# Rattus norvegicus H1-7 (Testis-specific H1 histone)

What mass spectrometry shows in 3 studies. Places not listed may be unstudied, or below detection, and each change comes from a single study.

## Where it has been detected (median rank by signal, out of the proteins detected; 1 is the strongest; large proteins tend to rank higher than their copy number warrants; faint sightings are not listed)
• spermatids [#2000 of 4200 (1 study)]
• testis [#3100 of 5600 (1 study)]
• spermatocytes [#2900 of 4300 (1 study)]

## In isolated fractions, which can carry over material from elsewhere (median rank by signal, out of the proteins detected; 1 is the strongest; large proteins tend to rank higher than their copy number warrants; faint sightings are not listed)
• spermatids, manchette [#220 of 1700 (1 study)]